== Dmel\CG5114 (Uncharacterized protein, isoform B) in Drosophila melanogaster ==

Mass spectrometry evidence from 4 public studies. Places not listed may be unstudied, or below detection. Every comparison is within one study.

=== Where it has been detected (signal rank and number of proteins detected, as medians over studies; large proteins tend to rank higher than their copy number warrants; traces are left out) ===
- male accessory gland — rank 990 of 1500 (1 study)
- larva — rank 3200 of 5100 (2 studies, 2900 to 3400)
- prepupa — rank 4700 of 6900 (1 study)

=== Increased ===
- P. entomophila infection (16 h) vs uninfected — dissected guts of adult male Drosophila melanogaster — 2x (n=5)
- P. entomophila infection (16 h) vs uninfected — dissected guts of adult female Drosophila melanogaster — 1.7x (n=5)
- heterozygous atg2 mutation vs mtDNA mutator alone — whole third instar Drosophila melanogaster larvae — 2.3x (n=4)
- heterozygous dilp1 mutation vs mtDNA mutator alone — whole third instar Drosophila melanogaster larvae — 1.8x (n=4)

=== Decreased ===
- POLγ exonuclease-deficient mtDNA mutator vs tamas wild-type control — whole third instar Drosophila melanogaster larvae — 1.9x (n=4)